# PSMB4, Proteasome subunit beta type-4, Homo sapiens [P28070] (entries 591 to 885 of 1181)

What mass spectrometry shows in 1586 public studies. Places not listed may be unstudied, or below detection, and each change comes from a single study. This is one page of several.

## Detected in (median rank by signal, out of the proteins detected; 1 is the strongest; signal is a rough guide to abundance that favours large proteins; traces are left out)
skeletal muscle; no. 760 of 2100 (17 studies, middle half 670 to 840)
low-density neutrophils; no. 940 of 3200 (1 study)
HepaRG cells; no. 770 of 2200 (3 studies, 580 to 870)
colon organoids; no. 950 of 3300 (3 studies, 650 to 970)
olfactory mucosa; no. 950 of 3300 (1 study)
luminal progenitor cells; no. 1300 of 5800 (1 study)
fibroblastic foci; no. 740 of 2000 (2 studies, 540 to 940)
LN-18 cells; no. 790 of 2300 (1 study)
myotubes; no. 830 of 2500 (3 studies, 710 to 1100)
myoblasts; no. 860 of 2700 (2 studies, 800 to 910)
HBEC3-KT cells; no. 1100 of 4600 (1 study)
gingiva; no. 630 of 1400 (1 study)
glioblastoma stem cells; no. 900 of 2900 (2 studies, 590 to 1200)
MOLM-13 cells; no. 1200 of 4800 (4 studies, 550 to 1500)
U1 cells (Homo sapiens with Human immunodeficiency virus 1); no. 1300 of 6400 (1 study)
air-liquid interface bronchial epithelial cultures (Homo sapiens with Rhinovirus C); no. 730 of 1900 (1 study)
KM12L4a cells; no. 1200 of 5600 (1 study)
hippocampal graft (Homo sapiens with Mus musculus); no. 1500 of 7600 (1 study)
PEER cells; no. 970 of 3400 (1 study)
NB4 cells; no. 1200 of 4900 (2 studies, 980 to 1400)
thoracic aorta; no. 1400 of 6800 (1 study)
EA.hy926 cells; no. 1500 of 7900 (2 studies, 910 to 2100)
glioblastoma primary cells; no. 950 of 3200 (1 study)
kidney; no. 940 of 3100 (8 studies, middle half 650 to 1100)
pancreatic tumor epithelium; no. 950 of 3200 (1 study)
bronchoalveolar lavage fluid; no. 740 of 1900 (4 studies, 420 to 1900)
prostate tumor xenograft; no. 660 of 1500 (1 study)
bladder cancer cell lines; no. 1200 of 4900 (1 study)
MFM223 and MDA-MB-231 cells; no. 1400 of 6900 (1 study)
OCI-AML5 cells; no. 1300 of 5900 (1 study)
EOL-1 cells; no. 1300 of 5900 (1 study)
MOLT-16 cells; no. 990 of 3400 (1 study)
BT-549 cells; no. 1300 of 5900 (4 studies, 540 to 2000)
dermis; no. 860 of 2500 (2 studies, 810 to 900)
diffuse intrinsic pontine glioma cells; no. 870 of 2600 (1 study)
OCI-AML3 cells; no. 1100 of 4300 (3 studies, 510 to 1300)
HD-MB03 cells; no. 1100 of 4300 (2 studies, 1000 to 1200)
peripheral blood leukemia cells; no. 1300 of 5600 (3 studies, 890 to 1400)
PL45 cells; no. 860 of 2500 (1 study)
femoral artery; no. 1000 of 3600 (1 study)
colon mucosa; no. 1100 of 3700 (4 studies, 910 to 1200)
synovial membrane; no. 1400 of 7000 (1 study)
mammary epithelial and breast cancer cell lines; no. 1100 of 4300 (1 study)
EBC-1 cells; no. 1200 of 5000 (2 studies, 820 to 1600)
iPSC-derived retinal pigment epithelium; no. 1500 of 7600 (1 study)
HaCaT cells; no. 880 of 2500 (9 studies, middle half 620 to 990)
92-1 cells; no. 950 of 2900 (1 study)
PL-21 cells; no. 1300 of 5700 (1 study)
carotid atherosclerotic plaque; no. 970 of 3000 (2 studies, 670 to 1300)
neural retina; no. 500 of 810 (1 study)
striatum; no. 510 of 840 (1 study)
A431/CCKBR cells; no. 1000 of 3500 (1 study)
UPMM2 cells; no. 970 of 3000 (1 study)
SET-2 cells; no. 1400 of 5900 (1 study)
drain fluid; no. 690 of 1500 (1 study)
metastatic pancreatic ductal adenocarcinoma tumor; no. 1500 of 7000 (1 study)
prefrontal cortex; no. 1300 of 5100 (2 studies, 490 to 2100)
UM-UC-3 cells; no. 1200 of 4100 (2 studies, 710 to 1600)
Caco-2 cells (Homo sapiens with Severe acute respiratory syndrome coronavirus 2); no. 1300 of 5100 (4 studies, 910 to 2000)
HMC3 cells; no. 1600 of 8100 (2 studies, 1400 to 1800)
CCRF-CEM cells; no. 1100 of 3600 (1 study)
SEM cells; no. 1600 of 8100 (1 study)
menstrual blood-derived mesenchymal stem cells; no. 650 of 1300 (1 study)
SeAx cells; no. 1100 of 3500 (1 study)
infrarenal aorta; no. 880 of 2300 (1 study)
aortic valve; no. 1100 of 3800 (1 study)
mesenchymal stem cells; no. 1300 of 4800 (4 studies, 910 to 2200)
AML blasts; no. 1400 of 5800 (2 studies, 1300 to 1500)
vertebra bone marrow; no. 1300 of 5400 (1 study)
LNCaP-abl cells; no. 790 of 1900 (1 study)
KM12 cells; no. 1400 of 5500 (2 studies, 630 to 2100)
right atrium; no. 1300 of 5200 (2 studies, 1300 to 1400)
dorsal subventricular zone; no. 510 of 770 (1 study)
KM12SM cells; no. 1500 of 6700 (1 study)
CHLA-266 cells; no. 970 of 2700 (1 study)
high-grade glioma; no. 1100 of 3500 (2 studies, 1000 to 1200)
sperm; no. 940 of 2600 (9 studies, middle half 140 to 1000)
SW1990 cells; no. 1600 of 7000 (1 study)
ileum; no. 1100 of 3500 (1 study)
left atrial appendage; no. 870 of 2200 (1 study)
PeTa cells; no. 1100 of 3700 (1 study)
AC16 cells (Homo sapiens with Severe acute respiratory syndrome coronavirus 2); no. 1200 of 4400 (1 study)
HEL92.1.7 cells; no. 1400 of 5800 (1 study)
Huh7 cells (Homo sapiens with Severe acute respiratory syndrome coronavirus 2); no. 1400 of 5900 (2 studies, 1200 to 1600)
skeletal muscle fibers; no. 830 of 2000 (7 studies, 480 to 990)
CHP-212 cells; no. 820 of 1900 (1 study)
TEX cells; no. 1500 of 6800 (1 study)
Ishikawa cells; no. 1400 of 5400 (2 studies, 570 to 2200)
astrocytes (Homo sapiens with Severe acute respiratory syndrome coronavirus 2); no. 1400 of 5600 (1 study)
occipital artery; no. 1200 of 4200 (1 study)
cortical neurons; no. 880 of 2200 (1 study)
bone marrow stromal cells; no. 1000 of 2800 (2 studies, 600 to 1400)
H1688 cells; no. 880 of 2200 (1 study)
HCCLM3 cells; no. 1400 of 5800 (1 study)
HL-60 cells; no. 1300 of 4600 (6 studies, 480 to 1900)
Burkitt lymphoma tumor; no. 1300 of 4900 (1 study)
LM2 cells; no. 1600 of 7400 (1 study)
medial ganglionic eminence; no. 520 of 760 (1 study)
RD cells (Homo sapiens with Enterovirus A71); no. 970 of 2600 (1 study)
iPSC-derived myoblasts; no. 1400 of 5700 (1 study)
CD34+ bone marrow cells; no. 1200 of 4100 (1 study)
pancreatic islets; no. 1300 of 4700 (3 studies, 860 to 1400)
pancreatic stroma; no. 870 of 2000 (1 study)
middle temporal gyrus; no. 1100 of 3200 (1 study)
ascending colon; no. 920 of 2300 (1 study)
BJ fibroblasts; no. 970 of 2500 (1 study)
HaCaT cells (Homo sapiens with Human alphaherpesvirus 1); no. 1500 of 5800 (1 study)
HCC38 cells; no. 610 of 960 (1 study)
1411H cells; no. 890 of 2100 (1 study)
blood plasma; no. 570 of 840 (1 study)
astrocytes (Homo sapiens with Human immunodeficiency virus 1 with Severe acute respiratory syndrome coronavirus 2); no. 1500 of 5600 (1 study)
breast; no. 1000 of 2600 (5 studies, 640 to 1200)
SiHa cells (Homo sapiens with Human papillomavirus type 16); no. 1200 of 3900 (1 study)
frontal cortex; no. 1200 of 3900 (4 studies, 1000 to 1500)
iPSC-derived skeletal muscle cells; no. 670 of 1200 (1 study)
ME-1 cells; no. 1500 of 5800 (1 study)
RH36 cells; no. 1300 of 4300 (1 study)
distal colon; no. 790 of 1600 (1 study)
tumor; no. 1600 of 6200 (1 study)
blood platelets; no. 880 of 1900 (3 studies, 580 to 2000)
MDA-MB-436 cells; no. 810 of 1600 (1 study)
pleura; no. 1500 of 5500 (1 study)
thyroid; no. 880 of 1900 (3 studies, 580 to 1200)
endothelial cells; no. 1300 of 4300 (1 study)
proximal colon; no. 790 of 1600 (1 study)
sensorimotor cortex; no. 1100 of 3200 (1 study)
PLB-985 cells; no. 1600 of 5900 (1 study)
C3A cells; no. 1200 of 3400 (1 study)
pancreatic neuroendocrine neoplasm; no. 1700 of 7000 (1 study)
sputum; no. 950 of 2200 (2 studies, 740 to 1200)
SW1710 cells; no. 1000 of 2500 (1 study)
glioblastoma tumor; no. 1100 of 3100 (1 study)
testis; no. 1500 of 5700 (1 study)
anus; no. 1000 of 2600 (1 study)
hepatocyte spheroids; no. 1200 of 3200 (3 studies, 950 to 1200)
tubulointerstitium; no. 740 of 1300 (1 study)
placenta barrier model; no. 1700 of 7000 (1 study)
SNU-C5 cells (Homo sapiens with Escherichia coli); no. 2000 of 9100 (1 study)
esophageal epithelium; no. 1000 of 2500 (1 study)
oocytes; no. 910 of 1900 (1 study)
SK-N-SH cells; no. 1200 of 3300 (1 study)
SF188 cells; no. 1100 of 2800 (1 study)
adipose-derived stem cells; no. 1200 of 3100 (1 study)
C-28/I2 cells; no. 1300 of 3800 (1 study)
heart left ventricle; no. 1200 of 3100 (5 studies, 790 to 2300)
SK-BR-3 cells; no. 1600 of 5600 (3 studies, 1000 to 1800)
UPMM3 cells; no. 1200 of 3200 (1 study)
pancreatic tumor stroma; no. 920 of 1900 (1 study)
giant cell tumor of bone cells; no. 1800 of 7000 (1 study)
cultured breast cell line; no. 1800 of 6900 (1 study)
pancreatic β-like cell spheroids; no. 1000 of 2400 (1 study)
osteosarcoma cells; no. 1800 of 7100 (1 study)
iPSC-derived neural stem cells; no. 820 of 1500 (1 study)
Hep3B2.1-7 cells; no. 1700 of 6600 (1 study)
glomerulus; no. 910 of 1900 (3 studies, 540 to 1100)
SK-N-SH cells (Homo sapiens with Japanese encephalitis virus); no. 1200 of 3200 (1 study)
brown adipocytes; no. 1200 of 3100 (1 study)
alveolar type 2 epithelial cells; no. 1100 of 2600 (1 study)
BPH1 cells; no. 850 of 1600 (1 study)
ECRF24 cells; no. 1200 of 3300 (1 study)
SK-N-SH cells (Homo sapiens with West Nile virus); no. 1200 of 3200 (1 study)
B cells; no. 1200 of 2900 (3 studies, 430 to 3500)
A-498 cells; no. 1600 of 5300 (2 studies, 1000 to 2100)
kidney tubules; no. 1500 of 5000 (1 study)
iris; no. 1100 of 2800 (1 study)
SNU-C5 cells; no. 1900 of 8000 (1 study)
terminal ileum; no. 850 of 1500 (1 study)
RCC4 cells; no. 1700 of 6300 (1 study)
bone marrow plasma cells; no. 1500 of 4900 (2 studies, 1300 to 1800)
KMS-34 cells; no. 1500 of 4700 (1 study)
iPSC-derived neural stem cells (Homo sapiens with Dengue virus); no. 850 of 1500 (1 study)
UT-7 cells; no. 1700 of 5900 (1 study)
A549-hACE2 cells; no. 1800 of 6700 (1 study)
786-O cells; no. 1000 of 2200 (1 study)
meninges; no. 1200 of 2800 (2 studies, 1000 to 1300)
Kasumi-1 cells; no. 1500 of 4500 (3 studies, 1100 to 1800)
OV231 cells; no. 1900 of 7200 (1 study)
NCH82 cells; no. 1100 of 2600 (1 study)
3D intestinal model (Homo sapiens with Entamoeba histolytica); no. 780 of 1200 (1 study)
cerebral cortex; no. 1500 of 4600 (6 studies, 480 to 2100)
KM12C cells; no. 1800 of 6800 (1 study)
A549-hACE2 cells (Homo sapiens with Severe acute respiratory syndrome coronavirus 2); no. 1800 of 6700 (1 study)
prostate tumor orthograft (Homo sapiens with Mus musculus); no. 1200 of 2700 (1 study)
podocytes; no. 1200 of 2700 (2 studies, 700 to 1600)
endometrium; no. 1400 of 4000 (1 study)
A549 cells (Homo sapiens with Simian adenovirus Y25 with Severe acute respiratory syndrome coronavirus 2); no. 1800 of 6400 (1 study)
kidney tubular epithelial cells; no. 2200 of 9200 (1 study)
MRC-5 cells (Homo sapiens with Simian adenovirus Y25 with Severe acute respiratory syndrome coronavirus 2); no. 1800 of 5900 (1 study)
1BR3-hTERT cells; no. 2000 of 7400 (1 study)
temporal lobe; no. 1400 of 3800 (1 study)
occipital cortex; no. 1400 of 3800 (1 study)
cerebellum; no. 1400 of 3700 (5 studies, 740 to 2100)
iPSC-derived neural stem cells (Homo sapiens with Zika virus); no. 900 of 1500 (1 study)
breast cell lines; no. 1100 of 2300 (1 study)
MRC-5 cells; no. 1800 of 5900 (1 study)
neuroblastoma cells; no. 1200 of 2700 (2 studies, 550 to 1900)
Hs 578T cells; no. 1800 of 5600 (2 studies, 1100 to 2400)
intestine; no. 1100 of 2400 (2 studies, 970 to 1300)
urine; no. 1100 of 2300 (2 studies, 690 to 1600)
RMG-1 cells; no. 1200 of 2500 (1 study)
MAST109 cells; no. 2200 of 8700 (1 study)
cervical squamous cell carcinoma cells; no. 1900 of 6300 (1 study)
NCI-H1568 cells; no. 2000 of 7200 (1 study)
N/TERT-1 keratinocytes; no. 2000 of 6900 (1 study)
iPSC-derived neural cells; no. 2200 of 8300 (1 study)
Huh7 cells (Homo sapiens with MERS coronavirus); no. 2000 of 6900 (1 study)
iPSC-derived cardiac cells; no. 2000 of 6800 (1 study)
visceral adipose tissue; no. 1100 of 2300 (3 studies, 340 to 1400)
ML-2 cells; no. 1800 of 5800 (1 study)
Mast97 cells; no. 2300 of 8700 (1 study)
carotid artery; no. 1100 of 2200 (1 study)
white matter; no. 1500 of 3600 (3 studies, 890 to 1600)
perirhinal cortex; no. 1700 of 4900 (1 study)
paraganglioma; no. 1400 of 3500 (1 study)
osteoblasts; no. 2100 of 7100 (1 study)
Tig120 fibroblasts; no. 1400 of 3500 (1 study)
OCI-Ly1 cells; no. 2200 of 7900 (1 study)
MM6 cells; no. 1900 of 5900 (1 study)
HFFF-TERT fibroblasts (Homo sapiens with Vaccinia virus); no. 2100 of 6900 (2 studies, 1800 to 2400)
iPSC-derived neuronal cells; no. 2200 of 7600 (1 study)
HFFF-TERT fibroblasts; no. 2100 of 6900 (2 studies, 1700 to 2500)
cardiac microtissue; no. 1500 of 3300 (1 study)
fibroblasts (Homo sapiens with Murine respirovirus); no. 2200 of 7300 (1 study)
RS4;11 cells; no. 1900 of 5800 (1 study)
premotor cortex; no. 1600 of 3700 (1 study)
KCNR cells; no. 2400 of 8700 (1 study)
entorhinal cortex; no. 1800 of 4800 (1 study)
HFF cells infected with parasites (Toxoplasma gondii with Homo sapiens); no. 1600 of 4000 (1 study)
MCF7 and T47D cells; no. 2200 of 7400 (1 study)
epithelial cells; no. 1400 of 2900 (1 study)
placental villi (Homo sapiens with Zika virus); no. 1500 of 3200 (1 study)
cultured adipocytes; no. 2100 of 6000 (1 study)
parietal cortex; no. 1600 of 3700 (1 study)
dentate gyrus; no. 1900 of 4900 (1 study)
placental villi; no. 1500 of 3200 (1 study)
renal proximal tubular epithelial cells; no. 2400 of 7500 (1 study)
SNU-423 cells; no. 2200 of 6600 (1 study)
iPSC-derived cardioids; no. 1900 of 4600 (1 study)
SKM-1 cells; no. 2100 of 6000 (1 study)
QH cells; no. 1600 of 3500 (1 study)
LNCaP AI cells; no. 2300 of 6700 (1 study)
HCT-15 cells; no. 2200 of 5900 (2 studies, 590 to 3700)
medulla oblongata; no. 1500 of 2900 (1 study)
dental pulp stem cells; no. 1900 of 4400 (1 study)
iPSC-derived astrocytes (Homo sapiens with JC polyomavirus); no. 2500 of 7600 (1 study)
renal proximal tubular epithelial cells (Homo sapiens with BK polyomavirus); no. 2500 of 7500 (1 study)
SGBS preadipocytes; no. 1500 of 2600 (1 study)
appendix; no. 1300 of 2000 (1 study)
pluripotent stem cell-derived neurons; no. 1800 of 4100 (1 study)
HK-2 cells (Homo sapiens with Severe acute respiratory syndrome coronavirus 2); no. 1900 of 4300 (1 study)
colorectal cancer organoids; no. 2000 of 4600 (4 studies, 390 to 2900)
VM-Cub-1 cells; no. 1400 of 2400 (1 study)
CA1 region of hippocampus; no. 2100 of 5300 (1 study)
stem cell-derived cerebral organoids; no. 2200 of 5600 (1 study)
BxPC-3 cells; no. 1700 of 3300 (3 studies, 840 to 1700)
SCC13 cells; no. 2000 of 4400 (1 study)
HCA2 fibroblasts; no. 1300 of 2000 (1 study)
MDA-MB-435 cells; no. 1400 of 2000 (1 study)
spleen; no. 1700 of 3200 (1 study)
kidney tubulointerstitium; no. 2500 of 6800 (1 study)
GSC456 glioblastoma stem cells; no. 2600 of 7000 (1 study)
hippocampus; no. 2000 of 4200 (3 studies, 1900 to 2500)
midbrain organoids; no. 2100 of 4400 (2 studies, 840 to 3300)
D283 Med cells; no. 3100 of 9600 (1 study)
HFFF-TERT fibroblasts (Homo sapiens with Human betaherpesvirus 5); no. 2700 of 7000 (2 studies)
RC-K8 cells; no. 3000 of 7800 (1 study)
craniopharyngioma; no. 2000 of 3600 (1 study)
HEK293T cells (Homo sapiens with Severe acute respiratory syndrome coronavirus 2); no. 2400 of 5200 (1 study)
liver spheroids; no. 2600 of 5900 (1 study)
urothelial cells; no. 3000 of 7500 (1 study)
urothelial cells (Homo sapiens with BK polyomavirus); no. 3000 of 7500 (1 study)
MEL202 R625G-DEG cells; no. 3100 of 7900 (1 study)
pancreatic ductal adenocarcinoma xenograft (Homo sapiens with Mus musculus); no. 1900 of 2800 (1 study)
muscle-tendon tissue; no. 1900 of 3000 (1 study)
VL-17A cells; no. 2700 of 6100 (1 study)
low-grade serous ovarian carcinoma cell lines; no. 2600 of 5500 (1 study)
CHME3 cells; no. 2200 of 3800 (1 study)
T-ALL cells; no. 3200 of 7500 (1 study)
cancer cell lines; no. 3100 of 6900 (2 studies, 1800 to 4500)
fibroblasts (Homo sapiens with Human betaherpesvirus 5); no. 3100 of 6900 (1 study)
PEO1 cells; no. 3000 of 6300 (1 study)
TIG-3 cells; no. 3100 of 6700 (1 study)
differentiated neural progenitor cells; no. 2900 of 5900 (1 study)
HFFF2 cells (Homo sapiens with Human betaherpesvirus 5); no. 3300 of 6800 (1 study)
embryoid bodies; no. 3400 of 7200 (1 study)
nasal mucosa; no. 2600 of 4000 (1 study)
proximal tubular epithelial cells; no. 3300 of 6400 (1 study)
JJN-3 cells; no. 3900 of 8400 (1 study)
HFFF2 cells; no. 3500 of 6700 (1 study)
NCI-H929 cells; no. 4000 of 8500 (1 study)
THP-1 macrophages (Homo sapiens with Vaccinia virus); no. 3900 of 7200 (1 study)
ovarian clear cell carcinoma cells; no. 3800 of 6100 (1 study)

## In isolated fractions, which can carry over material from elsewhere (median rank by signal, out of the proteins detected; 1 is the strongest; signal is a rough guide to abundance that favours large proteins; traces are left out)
LNCaP cells, extracellular vesicles; no. 41 of 3800 (1 study)
endothelial cells, extracellular vesicles; no. 27 of 1100 (1 study)
mesenchymal stromal cells, extracellular vesicles; no. 77 of 2200 (1 study)